## Epyc – Epiphycan in Mus musculus

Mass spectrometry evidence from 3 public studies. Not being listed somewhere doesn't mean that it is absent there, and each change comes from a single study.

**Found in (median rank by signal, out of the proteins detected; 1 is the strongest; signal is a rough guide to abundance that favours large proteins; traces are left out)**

- cochlea  no. 63 of 1300 (1 study)
- forepaw  no. 710 of 3500 (1 study)

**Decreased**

- neonatal vs normal-hearing adult [cochleae of male BALB/c mice vs cochleae of adult male BALB/c mice]: 1.7-fold (n=3)

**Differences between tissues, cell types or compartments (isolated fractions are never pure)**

- lung vs liver, ZT7 [Mus musculus nuclear extract]: 1.9-fold lower (n=3)